# Stx6, Syntaxin-6, Mus musculus [Q9JKK1]

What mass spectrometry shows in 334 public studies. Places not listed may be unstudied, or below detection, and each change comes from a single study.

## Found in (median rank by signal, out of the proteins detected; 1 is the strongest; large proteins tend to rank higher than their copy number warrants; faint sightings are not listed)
  activated CD4+ T cells [rank 1300 of 4600 (2 studies, 950 to 1600)]
  frontal cortex [rank 1500 of 5400 (2 studies, 920 to 2200)]
  splenic red pulp macrophages [rank 1700 of 6400 (1 study)]
  spinal cord stem cell cultures [rank 2000 of 7700 (1 study)]
  submandibular gland [rank 1400 of 3900 (1 study)]
  sublingual gland [rank 1500 of 3900 (1 study)]
  mini-oocytes [rank 1900 of 6000 (1 study)]
  peritoneal macrophages [rank 2000 of 6800 (1 study)]
  hypothalamus [rank 2000 of 6300 (5 studies, 1400 to 2200)]
  MIN6 cells [rank 2300 of 8300 (1 study)]
  cultured microglia [rank 2100 of 7000 (1 study)]
  cerebellum [rank 2100 of 6300 (6 studies, 1200 to 4200)]
  pancreatic islets [rank 2300 of 7200 (4 studies, 1600 to 3600)]
  adipose tissue [rank 2200 of 6500 (1 study)]
  cortex [rank 2000 of 5400 (2 studies, 1500 to 2500)]
  pancreatic epithelial cells [rank 2000 of 5400 (1 study)]
  intestine [rank 2500 of 7800 (2 studies, 2000 to 2900)]
  C2C12 myotubes [rank 1700 of 3600 (1 study)]
  cerebral cortex [rank 2100 of 5600 (12 studies, middle half 1500 to 2900)]
  hepatoma cells [rank 2600 of 8600 (1 study)]
  neuroblastoma tumor [rank 2600 of 8200 (2 studies, 2300 to 2900)]
  hippocampus [rank 2100 of 5000 (27 studies, middle half 1600 to 2400)]
  glomeruli [rank 2900 of 9700 (1 study)]
  nucleus accumbens [rank 2200 of 5400 (1 study)]
  pulmonary artery smooth muscle cells [rank 1400 of 2200 (1 study)]
  brain [rank 2300 of 5800 (34 studies, middle half 2000 to 2800)]
  forebrain excitatory neurons [rank 2100 of 4700 (1 study)]
  brain endothelial cells [rank 2300 of 5500 (3 studies, 2100 to 2300)]
  liver sinusoidal endothelial cells [rank 2500 of 6500 (1 study)]
  dentate gyrus granule cell layer [rank 1900 of 3700 (1 study)]
  cortical neurons [rank 2400 of 5800 (6 studies, 870 to 3400)]
  cardiac outflow tract [rank 2500 of 6200 (1 study)]
  cerebral microvessels [rank 1500 of 2300 (1 study)]
  gonadal white adipocytes [rank 2800 of 7600 (1 study)]
  striatum [rank 2500 of 5700 (7 studies, 1000 to 4200)]
  spinal cord [rank 2400 of 5400 (2 studies, 2000 to 2800)]
  naive CD4+ T cells [rank 2100 of 4200 (2 studies, 1800 to 2400)]
  hippocampal CA pyramidal cell layer [rank 2000 of 3800 (1 study)]
  brown adipose tissue [rank 2500 of 6000 (5 studies, 1600 to 3100)]
  pancreas [rank 2800 of 7400 (2 studies, 2700 to 3000)]
  embryonic cerebral cortex [rank 2600 of 6200 (2 studies, 1800 to 3500)]
  Hoxb8-derived macrophages [rank 2400 of 5100 (2 studies, 2300 to 2500)]
  subcutaneous white adipose tissue [rank 2600 of 6100 (3 studies, 2500 to 3100)]
  subcutaneous adipose tissue [rank 3200 of 8700 (1 study)]
  gonadal adipose tissue [rank 2700 of 6400 (1 study)]
  corpus callosum [rank 2400 of 5100 (2 studies, 2200 to 2700)]
  macrophages [rank 2600 of 5500 (2 studies, 2300 to 2800)]
  Neuro-2a cells [rank 3000 of 7200 (2 studies, 2500 to 3400)]
  late 2-cell embryo [rank 2500 of 5200 (2 studies, 2300 to 2800)]
  epididymal white adipose tissue [rank 2900 of 6700 (2 studies, 2400 to 3300)]
  prefrontal cortex [rank 2600 of 5600 (4 studies, 2400 to 3100)]
  stomach [rank 3100 of 7700 (3 studies, 1600 to 3600)]
  kidney glomerulus [rank 3300 of 8800 (1 study)]
  dentate gyrus [rank 2200 of 3800 (2 studies, 1700 to 2700)]
  paw skin [rank 3000 of 6900 (2 studies, 2000 to 4000)]
  microglia [rank 2800 of 6000 (9 studies, middle half 2200 to 3100)]
  spinal cord macrophages [rank 3300 of 8400 (1 study)]
  cortical neurons (Mus musculus with West Nile virus) [rank 2600 of 4800 (1 study)]
  MutuDC cells [rank 3000 of 6400 (1 study)]
  thymus [rank 3300 of 7800 (3 studies, 2200 to 3900)]
  retina [rank 2600 of 4800 (7 studies, 1600 to 4400)]
  visceral adipose tissue [rank 3000 of 6400 (2 studies, 2500 to 3500)]
  thalamus [rank 3500 of 8800 (1 study)]
  bone marrow-derived dendritic cells [rank 2100 of 3200 (1 study)]
  bEnd.3 cells [rank 2800 of 5300 (2 studies, 2500 to 3000)]
  mast cells [rank 3100 of 6600 (1 study)]
  GT1-7 cells [rank 2300 of 3700 (1 study)]
  pancreatic cancer cells [rank 3300 of 7100 (1 study)]
  midbrain [rank 2800 of 5100 (1 study)]
  hepatocytes [rank 2800 of 5300 (2 studies, 1300 to 4300)]
  activated B cells [rank 3400 of 7800 (2 studies, 3400 to 3500)]
  E0771 cells [rank 3000 of 6000 (1 study)]
  lung [rank 3200 of 6600 (11 studies, middle half 2600 to 3500)]
  full-grown oocytes [rank 2600 of 4200 (1 study)]
  MII oocytes [rank 2900 of 5200 (2 studies, 2800 to 3000)]
  neural retina [rank 3100 of 6200 (2 studies, 2600 to 3600)]
  astrocytes [rank 3300 of 6800 (2 studies, 2500 to 4100)]
  sciatic nerve [rank 3400 of 7000 (3 studies, 2500 to 3500)]
  colon [rank 3800 of 8800 (3 studies, 3500 to 4300)]
  forebrain [rank 3500 of 7600 (1 study)]
  B cells [rank 3100 of 6000 (1 study)]
  hippocampal neurons [rank 3400 of 7300 (2 studies, 3400 to 3500)]
  spleen [rank 3600 of 8100 (7 studies, 2500 to 4100)]
  dorsal root ganglion [rank 3800 of 8800 (2 studies, 3500 to 4100)]
  late 1-cell embryo [rank 3000 of 5200 (2 studies, 2600 to 3300)]
  fibroblasts [rank 3600 of 7900 (1 study)]
  cortico-hippocampal neurons [rank 2500 of 3800 (1 study)]
  podocytes [rank 2400 of 3500 (1 study)]
  CD8+ T cells [rank 3400 of 6800 (8 studies, middle half 2600 to 4200)]
  blood myeloid cells [rank 3200 of 6000 (1 study)]
  Paneth cells (Mus musculus with Salmonella enterica) [rank 2800 of 4600 (1 study)]
  bone marrow-derived macrophages [rank 3300 of 6200 (5 studies, 2100 to 4500)]
  skin fibroblasts [rank 3000 of 5400 (1 study)]
  lung fibroblasts [rank 3500 of 7100 (1 study)]
  skeletal muscle [rank 3600 of 7500 (2 studies, 2800 to 4400)]
  naive CD8+ T cells [rank 2700 of 4300 (1 study)]
  CD4+ T cells [rank 3500 of 7100 (5 studies, 3100 to 4000)]
  cancer-associated fibroblasts [rank 3100 of 5500 (1 study)]
  glomerular endothelial cells [rank 2700 of 4000 (1 study)]
  colon epithelial cells [rank 3500 of 6800 (3 studies, 3100 to 4800)]
  BMA3.1A7 cells [rank 3100 of 5500 (1 study)]
  kidney [rank 3300 of 6000 (13 studies, middle half 2900 to 3800)]
  Paneth cells [rank 2900 of 4600 (1 study)]
  intestinal epithelial cells [rank 3700 of 7300 (1 study)]
  left atrium [rank 3200 of 5500 (1 study)]
  BV-2 cells [rank 3600 of 7100 (2 studies, 3200 to 4000)]
  pancreatic cancer organoids [rank 3100 of 5100 (1 study)]
  neocortex [rank 3100 of 5100 (1 study)]
  femur [rank 3500 of 6200 (1 study)]
  spleen B cells [rank 3400 of 5900 (2 studies, 3100 to 3600)]
  heart [rank 3100 of 4900 (7 studies, 2300 to 3900)]
  NSC-34 cells [rank 3600 of 6300 (1 study)]
  large intestine [rank 3800 of 7300 (1 study)]
  Th17 cells [rank 3500 of 6000 (1 study)]
  pelvis [rank 3600 of 6100 (1 study)]
  embryonic fibroblasts [rank 3800 of 6800 (13 studies, middle half 3200 to 4300)]
  spermatogonia [rank 3600 of 5900 (2 studies, 2900 to 4300)]
  embryonic stem cells [rank 3600 of 5900 (6 studies, 2100 to 5500)]
  glomerulus [rank 4000 of 7200 (2 studies, 2900 to 5100)]
  bone marrow [rank 4100 of 7600 (2 studies, 2700 to 5500)]
  lung tumor [rank 3300 of 5000 (2 studies, 3000 to 3700)]
  pericytes [rank 3300 of 5000 (1 study)]
  right atrium [rank 3500 of 5500 (1 study)]
  right ventricle [rank 3300 of 4900 (1 study)]
  cytotoxic T cells [rank 3700 of 6100 (2 studies, 3300 to 4100)]
  bone marrow inflammatory monocytes [rank 3900 of 6700 (1 study)]
  tenocytes [rank 3700 of 6200 (1 study)]
  small cell lung cancer cells [rank 3600 of 5700 (1 study)]
  primary neurons [rank 4700 of 9200 (1 study)]
  cortical astrocytes [rank 3900 of 6500 (1 study)]
  forearm bone [rank 3900 of 6400 (1 study)]
  liver [rank 4100 of 6900 (22 studies, middle half 2700 to 4300)]
  LM3 cells [rank 3700 of 5800 (1 study)]
  kidney tubules [rank 3900 of 6100 (2 studies, 3800 to 4000)]
  small intestine [rank 4200 of 6900 (1 study)]
  B16 cells [rank 3800 of 5600 (1 study)]
  Hepa 1-6 cells [rank 4500 of 7800 (1 study)]
  N9 microglia [rank 4100 of 6300 (1 study)]
  testis [rank 4500 of 7200 (3 studies, 3000 to 4700)]
  C2C12 cells [rank 4100 of 6100 (2 studies, 3300 to 5000)]
  hippocampal graft (Homo sapiens with Mus musculus) [rank 4600 of 7600 (1 study)]
  Ba/F3 cells [rank 4000 of 5700 (1 study)]
  posterior presomitic mesoderm [rank 4600 of 7400 (1 study)]
  anterior presomitic mesoderm [rank 4600 of 7500 (1 study)]
  J774A.1 cells [rank 4100 of 5900 (1 study)]
  RAW264.7 cells [rank 4200 of 6200 (1 study)]
  ovary [rank 4800 of 7900 (1 study)]
  T cells [rank 4400 of 6800 (2 studies, 4200 to 4700)]
  round spermatids [rank 4500 of 7000 (1 study)]
  somites [rank 4700 of 7500 (1 study)]
  lymph node T cells [rank 4600 of 7000 (1 study)]
  immortalized bone marrow-derived macrophages [rank 4400 of 6300 (1 study)]
  Th2 cells [rank 4600 of 7200 (2 studies, 4400 to 4900)]
  spermatocytes [rank 4700 of 7000 (1 study)]
  embryo head [rank 4800 of 7400 (1 study)]
  B16-F10 cells [rank 4900 of 7400 (1 study)]
  IMG microglial cells [rank 5400 of 8300 (1 study)]

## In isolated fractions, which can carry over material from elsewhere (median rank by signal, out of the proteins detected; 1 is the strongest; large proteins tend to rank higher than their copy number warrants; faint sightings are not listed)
  B16-F10 cells, extracellular vesicles [rank 350 of 1300 (1 study)]
  B16-F1 cells, extracellular vesicles [rank 420 of 1500 (1 study)]
  B16-F1R2 cells, extracellular vesicles [rank 430 of 1500 (1 study)]
  mesothelial cells, membranes [rank 1100 of 6000 (1 study)]
  small intestinal epithelial cells, membranes [rank 1200 of 6400 (1 study)]
  brain and spinal cord, myelin [rank 1100 of 4400 (1 study)]
  brain, membranes [rank 1000 of 3900 (3 studies, 990 to 1000)]
  gonadal white adipocytes, culture medium [rank 1500 of 6900 (1 study)]
  hippocampus, synaptosomes [rank 1400 of 5000 (3 studies, 630 to 2400)]
  brain microvessels, microvascular fragments [rank 2100 of 9100 (1 study)]
  bone marrow, membranes [rank 2300 of 8900 (1 study)]

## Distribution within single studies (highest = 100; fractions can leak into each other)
  4-cell embryo 100, late 2-cell embryo 91, MII oocytes 79, late 1-cell embryo 66, down to blastocyst 35
  cultured microglia 100, BV-2 cells 48, microglia 39
  brain 100, kidney 47, liver 28
  brain 100, bone marrow 88, subcutaneous white adipose tissue 76, gonadal adipose tissue 69, down to liver 20
  paw skin 100, dorsal spinal cord 78, dorsal root ganglion 49, sciatic nerve 49
  fractions of 4T1 cells: 2800 g pellet 100, small extracellular vesicles 92, large extracellular vesicles 67, blebbisomes 45, down to motile vesicles 26

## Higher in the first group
  mouse embryonic fibroblasts and early iPSC colonies during reprogramming with Yamanaka factors; CYLD-deficient vs wild-type, day 3 of reprogramming: 1.6× (n=3)
  mouse Hepa1-6 hepatoma cells; 6-AN/Cys@ZIF-8 (24 h) vs untreated: 1.6× (n=4)
  cultured mouse keratinocytes co-cultured with dermal fibroblasts; Foxn1 overexpression vs GFP control, both in hypoxia: 1.5×
  whole lenses of postnatal day 30 C57BL/6J mice vs whole lenses of postnatal day 1 C57BL/6J mice; postnatal day 30 vs postnatal day 1, wild type: 1.6× (n=3)
  cytoplasmic fraction of livers from 3-month-old C57BL/6 mice; hepatocyte Atg7 knockout with p62 S351A vs control: 16×
  cytoplasmic fraction of livers from 3-month-old C57BL/6 mice; hepatocyte-specific Atg7 knockout vs control: 25×
  cultured primary mouse mast cells; IL-4 vs untreated: 2× (n=4)
  cultured primary mouse mast cells; IgE and IL-4 vs untreated: 2.2× (n=4)
  cultured primary mouse mast cells; IL-4 and IL-33 vs untreated: 1.9× (n=4)
  cultured primary mouse mast cells; IgE, IL-4 and IL-33 vs untreated: 1.6× (n=4)
  oocyte-like cells (mini-oocytes) induced in culture from mouse embryonic stem cells vs fully grown oocytes collected from ovaries of mice; 4F mini-oocytes (day 21) vs in vivo fully grown oocytes: 2.5× (n=3)
  oocyte-like cells (mini-oocytes) induced in culture from mouse embryonic stem cells vs fully grown oocytes collected from ovaries of mice; 8F mini-oocytes (day 21) vs in vivo fully grown oocytes: 1.5× (n=3)
  phagosomes isolated from RAW264.7 mouse macrophages; IFN-γ activation vs resting: 2.9× (n=3)
  right ventricle of mice; Pkp2 conditional knockout vs control: 1.5× (n=5)
  sorted male germ cells from mouse testis; zygotene vs leptotene spermatocytes: 2× (n=3)

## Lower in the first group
  secreted proteins in concentrated culture supernatant of mouse 9091 pancreatic cancer cells; trametinib plus nintedanib (3 days) vs untreated: 1.8× (n=3)
  primary B cells from mouse lymph nodes, activated in culture; LPS + IL-4 stimulation vs naive: 1.6× (n=3)
  interscapular brown adipose tissue of mice; high-fat diet vs normal chow diet: 1.3× (n=4)
  primary cortico-hippocampal neurons from Atg16l1flox:CAG-CreTmx mice cultured in vitro; Atg16l1 knockout (tamoxifen) vs wild type (ethanol): 1.8× (n=3)
  immortalized bone-marrow-derived macrophages from mice; Pam3CSK4 priming then transfected Kdo2-lipid A vs untreated: quantified only in Untreated (n=3)
  oocytes isolated from mouse ovaries; postnatal day 5 vs day 2: 1.8× (n=6)
  primary hepatocytes isolated from liver of adult male C57BL/6NTac mice and 2D-cultured vs liver of adult male C57BL/6NTac mice; 24 h 2D culture of primary hepatocytes vs whole liver: 1.8× (n=8)

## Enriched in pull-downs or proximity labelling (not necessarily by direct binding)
  Cplx4 peptide affinity purifications from detergent extracts of adult mouse retina; wild-type Cplx4 peptide pull-down vs SNARE-binding-deficient mutant Cplx4 peptide pull-down: quantified only in Cplx4 wild type (n=6, technical repeats)

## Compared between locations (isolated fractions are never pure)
  extracellular vesicles from mouse 4T1 breast cancer cells; MoVes vs small EVs: 3.1× lower (n=3)
  extracellular vesicles from mouse 4T1 breast cancer cells; MoVes vs large EVs: 3× lower (n=3)
  Mus musculus; dorsal spinal cord vs dorsal root ganglia: 1.5× higher (n=6)
  Mus musculus; kidney vs brain: 2.1× lower (n=2)
  Mus musculus nuclear extract; kidney vs liver, ZT4: 3.6× higher (n=3)
  heart tissue of mice; left atrium vs left ventricle: 2.1× higher (n=3)
  Mus musculus; liver vs brain: 3.5× lower (n=2)
  Mus musculus nuclear extract; lung vs liver, ZT7: 4.3× higher (n=3)
  Mus musculus T-cell blasts; TIS vs parental cell lysate: 3.8× higher (n=3)
  Mus musculus T-cell blasts; exosomes vs parental cell lysate: 8.2× higher (n=3)

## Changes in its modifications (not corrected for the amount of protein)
  S2 phosphorylation (Q9JKK1): mouse 3T3-L1 adipocytes differentiated in culture; TNF vs untreated, both insulin-stimulated: 1.9× higher (n=4)
  S2 phosphorylation (Q9JKK1): mouse 3T3-L1 adipocytes differentiated in culture; antimycin A vs untreated, both insulin-stimulated: 3.3× lower (n=4)
  S2 phosphorylation (Q9JKK1): mouse NIH3T3 cell clones stably expressing human Erk1; day 3 vs day 1 after plating, Erk1 R84H: 3.8× higher (n=3)